**clpS ATP-dependent Clp protease adapter protein ClpS in Pseudomonas aeruginosa**

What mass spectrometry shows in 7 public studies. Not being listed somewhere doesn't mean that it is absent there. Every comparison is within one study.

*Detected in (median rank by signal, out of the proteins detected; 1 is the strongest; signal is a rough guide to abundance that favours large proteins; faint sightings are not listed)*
  cultured cells: no. 1900 of 2800 (5 studies, 710 to 2200)

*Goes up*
  Pseudomonas aeruginosa clinical isolate LESB58 grown in cation-adjusted Mueller-Hinton broth | hydrogen peroxide (2 h) vs untreated 2 h control | 1.6x (n=4)
  Pseudomonas aeruginosa cultured in LB medium to early stationary phase | oxaborole-resistant mutant 5 vs wild type | 3.1x (n=4)
  Pseudomonas aeruginosa cultured in LB medium to early stationary phase | oxaborole-resistant mutant 7 vs wild type | 2.8x (n=4)
  Pseudomonas aeruginosa cultured in LB medium to early stationary phase | oxaborole-resistant mutant 10 vs wild type | 2.6x (n=4)
  Pseudomonas aeruginosa cultured in LB medium to early stationary phase | oxaborole-resistant mutant 11 vs wild type | 2x (n=4)
  Pseudomonas aeruginosa UCBPP-PA14 cells in MOPS minimal medium | nutrient-replete growth vs 48 h nitrogen starvation | 5x (n=4)

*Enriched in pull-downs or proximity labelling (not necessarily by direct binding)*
  pull-downs from Pseudomonas aeruginosa PAO1 lysate with immobilized DXPS-ABP 1 adducts | DXPS-ABP 1 adduct pull-down vs biotin control | 2.3x (n=3, technical repeats)